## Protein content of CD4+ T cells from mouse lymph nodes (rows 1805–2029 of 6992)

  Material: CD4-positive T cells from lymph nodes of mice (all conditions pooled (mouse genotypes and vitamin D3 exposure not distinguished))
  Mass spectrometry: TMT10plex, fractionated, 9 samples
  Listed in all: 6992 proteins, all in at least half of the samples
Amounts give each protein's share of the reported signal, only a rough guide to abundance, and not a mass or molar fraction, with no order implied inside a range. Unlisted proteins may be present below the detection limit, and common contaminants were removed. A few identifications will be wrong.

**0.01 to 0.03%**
  ATP-dependent translocase ABCB1 (Abcb1b)
  ATP-binding cassette sub-family C member 4 (Abcc4)
  ATP-binding cassette sub-family F member 3 (Abcf3)
  Actin-binding LIM protein 1 (Ablim1)
  Active breakpoint cluster region-related protein (Abr)
  Arf-GAP with coiled-coil, ANK repeat and PH domain-containing protein 1 (Acap1)
  Medium-chain acyl-CoA ligase ACSF2, mitochondrial (Acsf2)
  Mitochondrial inner membrane m-AAA protease component AFG3L1 (Afg3l1)
  Alkyldihydroxyacetonephosphate synthase, peroxisomal (Agps)
  AH receptor-interacting protein (Aip)
  RAC-beta serine/threonine-protein kinase (Akt2)
  Mitochondrial 10-formyltetrahydrofolate dehydrogenase (Aldh1l2)
  Delta-1-pyrroline-5-carboxylate dehydrogenase, mitochondrial (Aldh4a1)
  Annexin A4 (Anxa4)
  Adipocyte plasma membrane-associated protein (Apmap)
  Serine/threonine-protein kinase A-Raf (Araf)
  Rho GTPase-activating protein 17 (Arhgap17)
  PRA1 family protein 3 (Arl6ip5)
  Actin-related protein 2/3 complex subunit 5-like protein (Arpc5l)
  cAMP-regulated phosphoprotein 19 (Arpp19)
  Beta-arrestin-1 (Arrb1)
  V-type proton ATPase subunit H (Atp6v1h)
  Beta-1,4 N-acetylgalactosaminyltransferase 1 (B4galnt1)
  Barrier-to-autointegration factor (Banf1)
  B-cell lymphoma/leukemia 11B (Bcl11b)
  BMS1 homolog, ribosome assembly protein (Yeast) (Bms1)
  Ribosome biogenesis protein BOP1 (Bop1)
  Coiled-coil domain-containing protein 6 (Ccdc6)
  Coiled-coil domain-containing protein 93 (Ccdc93)
  Cell division cycle protein 27 homolog (Cdc27)
  Chromatin assembly factor 1 subunit B (Chaf1b)
  Chromodomain-helicase-DNA-binding protein 8 (Chd8)
  Rab proteins geranylgeranyltransferase component A 1 (Chm)
  CDGSH iron-sulfur domain-containing protein 2 (Cisd2)
  Clathrin light chain A (Clta)
  Coatomer subunit gamma-2 (Copg2)
  COP9 signalosome complex subunit 5 (Cops5)
  Crk-like protein (Crkl)
  Casein kinase I isoform alpha (Csnk1a1)
  C-terminal-binding protein 1 (Ctbp1)
  Cystathionine gamma-lyase (Cth)
  Cathepsin Z (Ctsz)
  DAZ-associated protein 1 (Dazap1)
  DDB1- and CUL4-associated factor 1 (Dcaf1)
  DDB1- and CUL4-associated factor 13 (Dcaf13)
  mRNA-decapping enzyme 1A (Dcp1a)
  Dehydrogenase/reductase SDR family member 1 (Dhrs1)
  Protein diaphanous homolog 3 (Diaph3)
  Disks large homolog 1 (Dlg1)
  Dynein axonemal assembly factor 10 (Dnaaf10)
  DnaJ homolog subfamily B member 11 (Dnajb11)
  DnaJ homolog subfamily C member 10 (Dnajc10)
  Dipeptidyl peptidase 9 (Dpp9)
  tRNA-dihydrouridine(47) synthase [NAD(P)(+)]-like (Dus3l)
  Dynein light chain 2, cytoplasmic (Dynll2)
  EF-hand domain-containing protein D2 (Efhd2)
  Translation initiation factor eIF2B subunit alpha (Eif2b1)
  Translation initiation factor eIF2B subunit delta (Eif2b4)
  Eukaryotic translation initiation factor 3 subunit K (Eif3k)
  Eukaryotic translation initiation factor 4E (Eif4e)
  Eukaryotic translation initiation factor 6 (Eif6)
  Zinc phosphodiesterase ELAC protein 2 (Elac2)
  Embigin (Emb)
  Exocyst complex component 3 (Exoc3)
  Exocyst complex component 8 (Exoc8)
  Protein FAM50A (Fam50a)
  Fanconi anemia group I protein homolog (Fanci)
  Pre-mRNA 3'-end-processing factor FIP1 (Fip1l1)
  Fragile X messenger ribonucleoprotein 1 (Fmr1)
  Protein FRG1 (Frg1)
  Ras GTPase-activating protein-binding protein 2 (G3bp2)
  N-acetylgalactosaminyltransferase 7 (Galnt7)
  1,4-alpha-glucan-branching enzyme (Gbe1)
  Guanylate-binding protein 9 (Gbp9)
  Rab GDP dissociation inhibitor alpha (Gdi1)
  ARF GTPase-activating protein GIT2 (Git2)
  GDP-mannose 4,6 dehydratase (Gmds)
  Glia maturation factor gamma (Gmfg)
  Guanine nucleotide-binding protein-like 1 (Gnl1)
  G patch domain-containing protein 8 (Gpatch8)
  General transcription factor IIE subunit 1 (Gtf2e1)
  Beta-glucuronidase (Gusb)
  Glycogen [starch] synthase, muscle (Gys1)
  Adenosine 5'-monophosphoramidase HINT1 (Hint1)
  HIRA-interacting protein 3 (Hirip3)
  Transcription factor HIVEP3 (Hivep3)
  Holliday junction recognition protein (Hjurp)
  Signal peptide peptidase (Hm13)
  Hydroxymethylglutaryl-CoA synthase, cytoplasmic (Hmgcs1)
  Hippocalcin-like protein 1 (Hpcal1)
  IgE-binding protein (Iap)
  Integrator complex subunit 13 (IntS13)
  Integrator complex subunit 4 (Ints4)
  Tyrosine-protein kinase JAK2 (Jak2)
  Tyrosine-protein kinase JAK3 (Jak3)
  Lysine-specific histone demethylase 1A (Kdm1a)
  Lysine-specific demethylase 2B (Kdm2b)
  Lysine-specific demethylase 4A (Kdm4a)
  Lysine-specific demethylase 5B (Kdm5b)
  Kinesin-like protein KIF22 (Kif22)
  Protein KRI1 homolog (Kri1)
  Ladinin-1 (Lad1)
  La-related protein 4 (Larp4)
  Putative RNA-binding protein Luc7-like 1 (Luc7l)
  MAP kinase-activated protein kinase 2 (Mapkapk2)
  Methyl-CpG-binding domain protein 3 (Mbd3)
  Germinal-center associated nuclear protein (Mcm3ap)
  Mini-chromosome maintenance complex-binding protein (Mcmbp)
  Malignant T-cell-amplified sequence 1 (Mcts1)
  7SK snRNA methylphosphate capping enzyme (Mepce)
  Protein MIX23 (Mix23)
  DNA mismatch repair protein Mlh1 (Mlh1)
  Protein MON2 homolog (Mon2)
  M-phase phosphoprotein 6 (Mphosph6)
  Large ribosomal subunit protein uL1m (Mrpl1)
  Large ribosomal subunit protein uL11m (Mrpl11)
  Large ribosomal subunit protein uL15m (Mrpl15)
  Small ribosomal subunit protein uS7m (Mrps7)
  Diphosphomevalonate decarboxylase (Mvd)
  N-alpha-acetyltransferase 16, NatA auxiliary subunit (Naa16)
  Gamma-soluble NSF attachment protein (Napg)
  Nibrin (Nbn)
  Condensin-2 complex subunit D3 (Ncapd3)
  Nuclear cap-binding protein subunit 3 (Ncbp3)
  Neutrophil cytosol factor 1 (Ncf1)
  NADH dehydrogenase [ubiquinone] 1 alpha subcomplex subunit 2 (Ndufa2)
  NADH dehydrogenase [ubiquinone] iron-sulfur protein 4, mitochondrial (Ndufs4)
  Omega-amidase NIT2 (Nit2)
  Nuclear speckle splicing regulatory protein 1 (Nsrp1)
  7-methylguanosine phosphate-specific 5'-nucleotidase (Nt5c3b)
  NudC domain-containing protein 1 (Nudcd1)
  NudC domain-containing protein 3 (Nudcd3)
  Nucleoporin p58/p45 (Nup58)
  Nuclear pore glycoprotein p62 (Nup62)
  MLV-related proviral Env polyprotein (P10404)
  Poly(ADP-ribose) glycohydrolase (Parg)
  PAX3- and PAX7-binding protein 1 (Paxbp1)
  PCI domain-containing protein 2 (Pcid2)
  Phosphoenolpyruvate carboxykinase [GTP], mitochondrial (Pck2)
  Protein-L-isoaspartate(D-aspartate) O-methyltransferase (Pcmt1)
  2',5'-phosphodiesterase 12 (Pde12)
  Prefoldin subunit 6 (Pfdn6)
  6-phosphogluconolactonase (Pgls)
  Phosphopentomutase (Pgm2)
  Lysine-specific demethylase PHF2 (Phf2)
  PH-interacting protein (Phip)
  Phosphatidylinositol-binding clathrin assembly protein (Picalm)
  Phosphatidylinositol 4,5-bisphosphate 3-kinase catalytic subunit delta isoform (Pik3cd)
  Serine/threonine-protein kinase PLK1 (Plk1)
  Pyridoxal phosphate homeostasis protein (Plpbp)
  Mitochondrial-processing peptidase subunit beta (Pmpcb)
  DNA polymerase epsilon catalytic subunit A (Pole)
  DNA-directed RNA polymerase I subunit RPA1 (Polr1a)
  DNA-directed RNA polymerase (Polr3a)
  Peptidyl-prolyl cis-trans isomerase H (Ppih)
  Serine/threonine-protein phosphatase 6 regulatory subunit 1 (Ppp6r1)
  Polyglutamine-binding protein 1 (Pqbp1)
  Peroxiredoxin-4 (Prdx4)
  Protein kinase C beta type (Prkcb)
  Serine/threonine-protein kinase D2 (Prkd2)
  Pre-mRNA-splicing factor 38B (Prpf38b)
  Proline-serine-threonine phosphatase-interacting protein 1 (Pstpip1)
  Pseudouridylate synthase 7 homolog (Pus7)
  Rab3 GTPase-activating protein catalytic subunit (Rab3gap1)
  Ras-related protein Rab-6A (Rab6a)
  Rab GTPase-binding effector protein 2 (Rabep2)
  Rab GTPase-activating protein 1-like (Rabgap1l)
  Geranylgeranyl transferase type-2 subunit alpha (Rabggta)
  Retinoblastoma-associated protein (Rb1)
  Retinoblastoma-binding protein 5 (Rbbp5)
  RNA-binding protein 3 (Rbm3)
  RNA binding motif protein 6 (Rbm6)
  RNA exonuclease 4 (Rexo4)
  Raftlin (Rftn1)
  Serine/threonine-protein kinase RIO1 (Riok1)
  Ribosomal oxygenase 2 (Riox2)
  Receptor-interacting serine/threonine-protein kinase 1 (Ripk1)
  Ribosome production factor 2 homolog (Rpf2)
  Large ribosomal subunit protein eL22 (Rpl22)
  U3 small nucleolar RNA-interacting protein 2 (Rrp9)
  Reticulon-4 (Rtn4)
  SAM domain-containing protein SAMSN-1 (Samsn1)
  SAM and SH3 domain-containing protein 3 (Sash3)
  Protein strawberry notch homolog 1 (Sbno1)
  Scinderin (Scin)
  Sterol carrier protein 2 (Scp2)
  Protein SDA1 homolog (Sdad1)
  Vesicle-trafficking protein SEC22b (Sec22b)
  Translocation protein SEC62 (Sec62)
  Sentrin-specific protease 3 (Senp3)
  Small glutamine-rich tetratricopeptide repeat-containing protein alpha (Sgta)
  S-phase kinase-associated protein 1 (Skp1)
  Sodium bicarbonate cotransporter 3 (Slc4a7)
  Stromal membrane-associated protein 2 (Smap2)
  Small nuclear ribonucleoprotein Sm D3 (Snrpd3)
  Sp140 nuclear body protein (Sp140)
  Msx2-interacting protein (Spen)
  Stomatin-like protein 2, mitochondrial (Stoml2)
  Supervillin (Svil)
  Transforming growth factor beta-1 proprotein (Tgfb1)
  Mitochondrial import inner membrane translocase subunit TIM50 (Timm50)
  TIP41-like protein (Tiprl)
  Transducin-like enhancer protein 3 (Tle3)
  Transmembrane emp24 domain-containing protein 9 (Tmed9)
  Mitochondrial import receptor subunit TOM34 (Tomm34)
  Torsin-1A-interacting protein 1 (Tor1aip1)
  Pachytene checkpoint protein 2 homolog (Trip13)
  Elongation factor Ts, mitochondrial (Tsfm)
  Translin (Tsn)
  E3 UFM1-protein ligase 1 (Ufl1)
  URB2 ribosome biogenesis 2 homolog (S. cerevisiae) (Urb2)
  Ubiquitin carboxyl-terminal hydrolase 25 (Usp25)
  Ubiquitin carboxyl-terminal hydrolase 39 (Usp39)
  Something about silencing protein 10 (Utp3)
  Protein VAC14 homolog (Vac14)
  Vacuolar protein sorting-associated protein 33B (Vps33b)
  Vacuolar protein-sorting-associated protein 36 (Vps36)
  WD repeat-containing protein 26 (Wdr26)
  WD repeat-containing protein 46 (Wdr46)
  WD repeat-containing protein 48 (Wdr48)
  ATP-dependent zinc metalloprotease YME1L1 (Yme1l1)
  Transcriptional repressor protein YY1 (Yy1)
  Zinc finger matrin-type protein 2 (Zmat2)
  Zinc finger MYM-type protein 2 (Zmym2)
  Zinc finger protein 330 (Znf330)